## QRICH1, Transcriptional regulator QRICH1, Homo sapiens [Q2TAL8] (entries 1 to 288 of 576)

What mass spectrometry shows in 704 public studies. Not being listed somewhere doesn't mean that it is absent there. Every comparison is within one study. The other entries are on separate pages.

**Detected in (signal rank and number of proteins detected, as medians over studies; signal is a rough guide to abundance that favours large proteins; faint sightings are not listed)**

MUTZ-3 cells  no. 240 of 4200 (1 study)
NCI-H660 cells  no. 1400 of 9500 (1 study)
giant cell tumor of bone cells  no. 1400 of 7000 (1 study)
mammary epithelial and breast cancer cell lines  no. 1100 of 4300 (1 study)
LNCaP AI cells  no. 1400 of 6700 (1 study)
hESC-derived organoids  no. 1500 of 7200 (1 study)
SCaBER cells  no. 1300 of 5400 (1 study)
MDA-MB-231-LM2 cells  no. 1300 of 5600 (1 study)
SEM cells  no. 1600 of 8100 (1 study)
THP-1 macrophages (Homo sapiens with Vaccinia virus)  no. 1500 of 7200 (1 study)
Flp-In 293 cells  no. 1700 of 7700 (1 study)
T-ALL cells  no. 1700 of 7500 (1 study)
VCaP cells  no. 1600 of 7100 (1 study)
osteosarcoma cells  no. 1700 of 7100 (1 study)
1321N1 cells  no. 2100 of 11000 (1 study)
TIG-3 cells  no. 1600 of 6700 (1 study)
NLF cells  no. 1200 of 3600 (1 study)
urinary bladder  no. 1400 of 4600 (1 study)
lymphoma cell lines  no. 1900 of 9100 (1 study)
bone marrow mesenchymal stem cells  no. 1700 of 7100 (1 study)
HEK293T cells (Homo sapiens with Severe acute respiratory syndrome coronavirus 2)  no. 1500 of 5200 (1 study)
NBL-S cells  no. 1300 of 3900 (1 study)
SK-BR-3 cells  no. 1600 of 5700 (2 studies, 1400 to 1900)
BLM cells  no. 2000 of 7700 (1 study)
SNU-C5 cells (Homo sapiens with Escherichia coli)  no. 2200 of 9100 (1 study)
lentoid bodies  no. 2100 of 8700 (1 study)
MelJuSo cells  no. 1900 of 6700 (1 study)
DKFZ-BT40 cells  no. 1700 of 5600 (1 study)
trophectoderm-like cells  no. 2200 of 8600 (1 study)
embryonic stem cells  no. 2000 of 7200 (5 studies, 1500 to 2400)
GSC456 glioblastoma stem cells  no. 1900 of 7000 (1 study)
iPSC-derived dopaminergic neurons  no. 2200 of 8800 (1 study)
HCT-15 cells  no. 1800 of 5900 (2 studies, 1000 to 2600)
LM3 cells  no. 1700 of 5300 (1 study)
neurons  no. 1800 of 5800 (1 study)
Merkel cell carcinoma xenograft tumor (Homo sapiens with Mus musculus)  no. 2400 of 11000 (1 study)
naive pluripotent stem cells  no. 1600 of 4300 (1 study)
SNU-C5 cells  no. 2100 of 8000 (1 study)
iPSC-derived neuronal cells  no. 2100 of 7600 (1 study)
double-positive cells  no. 1800 of 5800 (1 study)
pluripotent stem cells  no. 1800 of 5600 (1 study)
HAP1 cells  no. 2000 of 7100 (11 studies, middle half 1800 to 2400)
H9 embryonic stem cells  no. 1600 of 4600 (1 study)
SK-MEL-147 cells  no. 2200 of 8000 (1 study)
tumor-associated macrophages  no. 1700 of 4700 (2 studies, 330 to 3000)
neural progenitor cells  no. 2100 of 7300 (3 studies, 1600 to 2300)
Hs 578T cells  no. 1800 of 5500 (1 study)
LX-2 cells  no. 2100 of 7300 (2 studies, 1500 to 2700)
MOLT-4 cells  no. 1900 of 5600 (2 studies, 1800 to 2000)
NALM-6 cells  no. 2300 of 8100 (1 study)
naive T cells  no. 1900 of 5400 (1 study)
NCI-H1975 cells  no. 2300 of 7900 (1 study)
LM2 cells  no. 2200 of 7400 (1 study)
KM12L4a cells  no. 1900 of 5600 (1 study)
induced pluripotent stem cells  no. 2200 of 7500 (16 studies, middle half 1800 to 3200)
A549 cells (Homo sapiens with Simian adenovirus Y25 with Severe acute respiratory syndrome coronavirus 2)  no. 2100 of 6400 (1 study)
CD34+ hematopoietic stem/progenitor cells  no. 2200 of 7000 (1 study)
NCI-H1568 cells  no. 2200 of 7200 (1 study)
U1 cells (Homo sapiens with Human immunodeficiency virus 1)  no. 2100 of 6400 (1 study)
LNCaP cells  no. 2100 of 6300 (5 studies, 1700 to 3300)
SK-MEL-28 cells  no. 2700 of 11000 (1 study)
Patu-T cells  no. 1400 of 2800 (1 study)
OVCAR-8 cells  no. 2100 of 6300 (2 studies, 1600 to 2600)
HL-60 cells  no. 2000 of 5500 (4 studies, 1700 to 3100)
osteoblasts  no. 2200 of 7100 (1 study)
BT-549 cells  no. 2200 of 7000 (3 studies, 2000 to 2600)
tumor  no. 2100 of 6200 (1 study)
SaOS-2 cells  no. 2200 of 7000 (1 study)
OE33 cells  no. 2000 of 5500 (1 study)
THP-1 cells  no. 2100 of 6000 (11 studies, middle half 1900 to 2300)
HEK293T cells  no. 2000 of 5600 (40 studies, middle half 1700 to 2700)
Ishikawa cells  no. 2000 of 5400 (2 studies, 1900 to 2100)
RKO cells  no. 2200 of 6500 (6 studies, 1500 to 4200)
RC-K8 cells  no. 2400 of 7800 (1 study)
TEX cells  no. 2200 of 6800 (1 study)
iPSC-derived cardiomyocyte differentiation culture  no. 1800 of 4400 (1 study)
iPSC-derived astrocytes (Homo sapiens with JC polyomavirus)  no. 2400 of 7600 (1 study)
U2OS cells  no. 2100 of 5900 (16 studies, middle half 1700 to 2500)
RPMI-8226 cells  no. 2200 of 6200 (2 studies, 1500 to 2800)
urothelial tumoroids  no. 1700 of 3800 (1 study)
colorectal tumor  no. 2800 of 10000 (1 study)
MO3.13 cells  no. 1600 of 3200 (1 study)
LS180 cells  no. 2900 of 11000 (1 study)
HLE-B3 cells  no. 1900 of 4600 (1 study)
chronic lymphocytic leukemia cells  no. 1500 of 3000 (1 study)
LUHMES cells  no. 1900 of 4700 (2 studies, 1600 to 2300)
glioma stem cells  no. 2400 of 7000 (3 studies, 1700 to 2600)
DAOY cells  no. 2400 of 7000 (1 study)
Ewing sarcoma cells  no. 2400 of 7300 (1 study)
iPSC-derived endothelial cells  no. 2300 of 6700 (1 study)
T47D cells  no. 2200 of 5600 (5 studies, 1900 to 2800)
iPSC-derived cardiac cells  no. 2400 of 6800 (1 study)
PC-3 cells  no. 2400 of 6600 (8 studies, middle half 2000 to 3100)
SET-2 cells  no. 2300 of 5900 (1 study)
testis  no. 2200 of 5700 (1 study)
stem cell-derived cerebral organoids  no. 2200 of 5600 (1 study)
mesangial cells  no. 2400 of 6800 (1 study)
HPAC cells  no. 2300 of 6100 (1 study)
MV4-11 cells  no. 2400 of 6300 (6 studies, 1800 to 2800)
SK-MEL-239 cells  no. 2000 of 4700 (1 study)
NT2-D1 cells  no. 2100 of 4800 (1 study)
A1847 cells  no. 2000 of 4400 (1 study)
medulloblastoma tumor  no. 2700 of 8300 (1 study)
telencephalic organoids  no. 2300 of 5900 (1 study)
A549-ACE2 cells  no. 2300 of 5700 (3 studies, 1800 to 2500)
iPS cells  no. 2500 of 7100 (2 studies, 2000 to 3100)
embryoid bodies  no. 2600 of 7200 (1 study)
OCI-AML2 cells  no. 2200 of 5200 (2 studies, 1600 to 2700)
RS4;11 cells  no. 2300 of 5800 (1 study)
iPSC-derived retinal pigment epithelium  no. 2600 of 7600 (1 study)
MAST109 cells  no. 2800 of 8700 (1 study)
WaGa cells (Homo sapiens with Merkel cell polyomavirus)  no. 2000 of 4200 (1 study)
BT40 cells  no. 2100 of 4600 (1 study)
A375 cells  no. 2400 of 6000 (12 studies, middle half 2000 to 2800)
SCC13 cells  no. 2000 of 4400 (1 study)
1BR3-hTERT cells  no. 2600 of 7400 (1 study)
kidney organoids  no. 1800 of 3500 (1 study)
renal proximal tubular epithelial cells  no. 2600 of 7500 (1 study)
diffuse intrinsic pontine glioma cells  no. 1600 of 2600 (1 study)
MNT-1 cells  no. 2300 of 5800 (2 studies, 1400 to 3300)
memory T cells  no. 2300 of 5500 (1 study)
MEL202 R625G-DEG cells  no. 2700 of 7900 (1 study)
DKFZ-BT66 cells  no. 2300 of 5700 (1 study)
HCT116 cells  no. 2400 of 6000 (24 studies, middle half 2100 to 2800)
cancer cell lines  no. 2600 of 6900 (2 studies, 2300 to 2900)
A549-ACE2 cells (Homo sapiens with Severe acute respiratory syndrome coronavirus 2)  no. 2300 of 5700 (3 studies, 1900 to 2600)
renal proximal tubular epithelial cells (Homo sapiens with BK polyomavirus)  no. 2700 of 7500 (1 study)
BeWo b30 cells  no. 2000 of 4000 (1 study)
NCI-H292 cells  no. 2400 of 6000 (1 study)
prostate cancer cells  no. 2600 of 7100 (3 studies, 1400 to 3200)
MFM223 and MDA-MB-231 cells  no. 2600 of 6900 (1 study)
low-grade serous ovarian carcinoma cell lines  no. 2300 of 5500 (1 study)
thymus  no. 1700 of 3100 (1 study)
MDA-MB-231 cells  no. 2400 of 5700 (20 studies, middle half 1800 to 2700)
MM6 cells  no. 2400 of 5900 (1 study)
HEK293 cells  no. 2500 of 6400 (39 studies, middle half 2100 to 3300)
22Rv1 cells  no. 2400 of 5600 (6 studies, 1600 to 3600)
AsPC-1 cells  no. 2300 of 5300 (2 studies, 2000 to 2600)
SH-SY5Y cells  no. 2800 of 7500 (12 studies, middle half 2400 to 3000)
ALL-SIL cells  no. 1800 of 3300 (1 study)
pelvis bone marrow  no. 2400 of 5500 (1 study)
colon cancer cells  no. 2500 of 6100 (1 study)
CD4+CCR6+ T cells  no. 2300 of 5000 (1 study)
SK-MEL-2 cells  no. 2900 of 8000 (1 study)
DLD-1 cells  no. 2400 of 5600 (6 studies, 1900 to 3600)
SUM159PT cells  no. 2400 of 5600 (5 studies, 1600 to 2800)
GAMG cells  no. 2700 of 7000 (2 studies, 2100 to 3300)
U937 cells  no. 2500 of 5800 (5 studies, 2100 to 2900)
urothelial tumor cells  no. 2000 of 3700 (1 study)
IMR-32 cells  no. 1800 of 3200 (1 study)
Mast97 cells  no. 3000 of 8700 (1 study)
Huh7 xenograft tumor (Homo sapiens with Mus musculus)  no. 2100 of 4400 (1 study)
OCI-Ly1 cells  no. 2900 of 7900 (1 study)
Jurkat cells  no. 2600 of 6500 (14 studies, middle half 1900 to 3000)
CD34+ bone marrow cells  no. 2100 of 4100 (1 study)
HUVEC-CS cells  no. 2500 of 5900 (1 study)
OECM-1 cells  no. 2700 of 6700 (1 study)
KCNR cells  no. 3100 of 8700 (1 study)
PANC-1 cells  no. 2800 of 7200 (4 studies, 2400 to 3700)
cortical organoids  no. 2300 of 4900 (4 studies, 2000 to 2700)
A2780 cells  no. 2800 of 7300 (3 studies, 2500 to 3400)
iPSC-derived neural cells  no. 3000 of 8300 (1 study)
MCF-7 cells  no. 2600 of 6400 (20 studies, middle half 2400 to 3200)
pancreatic duct-like organoids  no. 2400 of 5200 (2 studies, 2300 to 2400)
NCI-H2030 cells  no. 2500 of 5600 (2 studies, 1700 to 3200)
HEL92.1.7 cells  no. 2500 of 5800 (1 study)
urothelial cells (Homo sapiens with BK polyomavirus)  no. 2900 of 7500 (1 study)
HSB-2 cells  no. 1900 of 3300 (1 study)
cervical squamous cell carcinoma cells  no. 2700 of 6300 (1 study)
MCF10A cells  no. 2900 of 7300 (4 studies, 1700 to 3400)
P12-ICHIKAWA cells  no. 1900 of 3300 (1 study)
SD-1 cells  no. 2500 of 5700 (1 study)
MIA PaCa-2 cells  no. 2600 of 6100 (7 studies, 2200 to 3800)
NCH82 cells  no. 1700 of 2600 (1 study)
peripheral blood AML blasts  no. 2500 of 5500 (1 study)
AC16 cells  no. 2700 of 6500 (2 studies, 2600 to 2900)
pericytes (Homo sapiens with Human immunodeficiency virus 1 with Severe acute respiratory syndrome coronavirus 2)  no. 2700 of 6500 (1 study)
HaCaT cells (Homo sapiens with Human alphaherpesvirus 1)  no. 2600 of 5800 (1 study)
dentate gyrus  no. 2400 of 4900 (1 study)
HCC1937 cells  no. 2200 of 4100 (1 study)
EOL-1 cells  no. 2600 of 5900 (1 study)
mesenchymal stem cells  no. 2800 of 6900 (2 studies, 2700 to 3000)
pericytes  no. 2700 of 6500 (1 study)
cultured cancer cells  no. 3100 of 8300 (1 study)
KYSE-270 cells  no. 3100 of 8300 (1 study)
KM12SM cells  no. 2800 of 6700 (1 study)
urothelial cells  no. 3000 of 7500 (1 study)
A549 cells (Homo sapiens with Human adenovirus C serotype 5)  no. 2600 of 5600 (1 study)
NB4 cells  no. 2600 of 6000 (1 study)
BT-474 cells  no. 2600 of 5800 (4 studies, 1900 to 3500)
Huh7 cells (Homo sapiens with MERS coronavirus)  no. 2800 of 6900 (1 study)
pericytes (Homo sapiens with Severe acute respiratory syndrome coronavirus 2)  no. 2800 of 6500 (1 study)
BT-20 cells  no. 2700 of 6000 (2 studies, 2400 to 3000)
SK-N-BE(2) cells  no. 2800 of 6800 (2 studies, 1900 to 3700)
K562 cells  no. 2900 of 6900 (19 studies, middle half 2700 to 3200)
C-28/I2 cells  no. 2100 of 3800 (1 study)
A549-ACE2 cells (Homo sapiens with Severe acute respiratory syndrome-related coronavirus)  no. 2600 of 5700 (1 study)
Mono-Mac-6 cells  no. 2700 of 6000 (1 study)
ML-2 cells  no. 2600 of 5800 (1 study)
brain endothelial cells  no. 3200 of 8500 (1 study)
BxPC-3 cells  no. 2000 of 3400 (2 studies, 1800 to 2200)
PL-21 cells  no. 2600 of 5700 (1 study)
medulloblastoma  no. 3000 of 7700 (2 studies, 2700 to 3400)
luminal progenitor cells  no. 2600 of 5800 (1 study)
A549 cells  no. 2900 of 6900 (17 studies, middle half 2600 to 3200)
H1792 cells  no. 1900 of 2900 (1 study)
frontal lobe  no. 1900 of 3000 (1 study)
aortic endothelial cells  no. 2700 of 6100 (2 studies, 2100 to 3400)
OCI-AML3 cells  no. 2300 of 4300 (3 studies, 1900 to 2900)
293T cells  no. 2600 of 5400 (2 studies, 2000 to 3100)
SIG-M5 cells  no. 2700 of 5800 (1 study)
vertebra bone marrow  no. 2600 of 5400 (1 study)
293T cells (Homo sapiens with Severe acute respiratory syndrome coronavirus 2)  no. 3100 of 7600 (1 study)
peripheral blood mononuclear cells  no. 2700 of 5900 (3 studies, 2100 to 3000)
KBM-7 cells  no. 3100 of 7500 (1 study)
T24 cells  no. 3100 of 7700 (2 studies, 2500 to 3700)
conventional CD4+ T cells  no. 1900 of 3000 (1 study)
cerebral organoids  no. 2800 of 6500 (6 studies, 2200 to 3800)
enteroids  no. 2800 of 6300 (1 study)
cholangiocytes  no. 3100 of 7500 (1 study)
skin organoid epidermis  no. 3000 of 7100 (1 study)
KARPAS-45 cells  no. 2100 of 3400 (1 study)
SeAx cells  no. 2100 of 3500 (1 study)
SKM-1 cells  no. 2700 of 6000 (1 study)
OMM2.5 cells  no. 2100 of 3400 (1 study)
Calu-3 cells (Homo sapiens with Severe acute respiratory syndrome coronavirus 2)  no. 3100 of 7400 (3 studies, 2900 to 3900)
NB1 cells  no. 3300 of 8300 (2 studies, 2900 to 3600)
peripheral blood leukemia cells  no. 2700 of 5600 (3 studies, 2500 to 2800)
PLB-985 cells  no. 2700 of 5900 (1 study)
KMS-34 cells  no. 2400 of 4700 (1 study)
SW480 cells  no. 3000 of 6900 (7 studies, 2200 to 3800)
Huh7 cells (Homo sapiens with SARS coronavirus)  no. 2900 of 6500 (1 study)
Caco-2 cells  no. 2800 of 6000 (4 studies, 1500 to 3700)
EGI-1 cells  no. 2700 of 5800 (1 study)
HUVEC  no. 2900 of 6500 (5 studies, 2000 to 3300)
Expi293F cells  no. 2100 of 3400 (1 study)
SW1463 cells  no. 3300 of 8600 (1 study)
skin tumor  no. 2900 of 6500 (1 study)
iPSC-derived myoblasts  no. 2700 of 5700 (1 study)
MDA-MB-468 cells  no. 2800 of 6200 (4 studies, 2000 to 4100)
HCCLM3 cells  no. 2800 of 5800 (1 study)
K029A cells  no. 2900 of 6600 (1 study)
PNT1A cells  no. 2600 of 5300 (1 study)
LOUCY cells  no. 2200 of 3600 (1 study)
cancer-associated fibroblasts  no. 3000 of 6700 (2 studies, 2800 to 3200)
glioblastoma stem cells  no. 2100 of 3400 (1 study)
KG-1 cells  no. 2800 of 6000 (1 study)
DU145 cells  no. 2900 of 6200 (2 studies, 2700 to 3000)
SiHa cells (Homo sapiens with Human papillomavirus type 16)  no. 2300 of 3900 (1 study)
KM12 cells  no. 2700 of 5500 (2 studies, 1800 to 3700)
ME-1 cells  no. 2800 of 5800 (1 study)
PeTa cells  no. 2200 of 3700 (1 study)
CCRF-CEM cells  no. 2200 of 3600 (1 study)
endothelial cells  no. 2400 of 4300 (1 study)
PEER cells  no. 2100 of 3400 (1 study)
hTERT RPE-1 cells  no. 3300 of 7800 (2 studies, 3100 to 3400)
ChiPS4 cells  no. 2300 of 3900 (1 study)
MRC-5 cells  no. 2800 of 5900 (1 study)
A549 cells (Homo sapiens with Influenza A virus)  no. 3400 of 8600 (3 studies, 3400 to 4000)
MKL-1 cells (Homo sapiens with Merkel cell polyomavirus)  no. 2300 of 3900 (1 study)
CD8+ T cell clones  no. 2000 of 2800 (1 study)
lung adenocarcinoma cells  no. 3100 of 7100 (2 studies, 2200 to 4100)
OV81.2 cells  no. 3200 of 7200 (1 study)
143B cells  no. 2500 of 4500 (1 study)
HFFF-TERT fibroblasts (Homo sapiens with Vaccinia virus)  no. 3100 of 6900 (2 studies, 2600 to 3700)
ARPE-19 cells  no. 3000 of 6600 (2 studies, 2900 to 3100)
pancreatic stellate cells  no. 2400 of 4200 (1 study)
SKOV3-IP1 cells  no. 3000 of 6300 (1 study)
A549 cells (Homo sapiens with Severe acute respiratory syndrome coronavirus 2)  no. 2900 of 6000 (2 studies, 2700 to 3100)
HaCaT cells  no. 3400 of 8400 (3 studies, 2600 to 4100)
SU.86.86 cells  no. 3300 of 7900 (1 study)
HT-1080 cells  no. 2900 of 6100 (2 studies, 2500 to 3300)
D283 Med cells  no. 3700 of 9600 (1 study)
iPSC-derived neurons  no. 3100 of 6900 (5 studies, 1200 to 5300)
iPSC-derived microglia  no. 3100 of 6700 (2 studies, 2200 to 4000)
OCI-AML5 cells  no. 2900 of 5900 (1 study)
KM12C cells  no. 3100 of 6800 (1 study)
U251 cells  no. 3100 of 6600 (2 studies, 2700 to 3400)
HMEC-1 cells  no. 2200 of 3300 (1 study)
endothelial colony forming cells  no. 3400 of 8300 (1 study)
HFFF-TERT fibroblasts  no. 3100 of 6900 (2 studies, 2600 to 3700)
dermal microvascular endothelial cells  no. 3000 of 6500 (1 study)
COR-L24 cells  no. 3500 of 8500 (1 study)
intestinal epithelial cell monolayers  no. 2800 of 5500 (1 study)
HMy2.C1R cells  no. 3300 of 7700 (1 study)
ovarian tumor  no. 3300 of 7300 (3 studies, 3000 to 3300)
Panc 10.05 cells  no. 2800 of 5500 (1 study)
fibroblasts (Homo sapiens with Human betaherpesvirus 5)  no. 3200 of 6900 (1 study)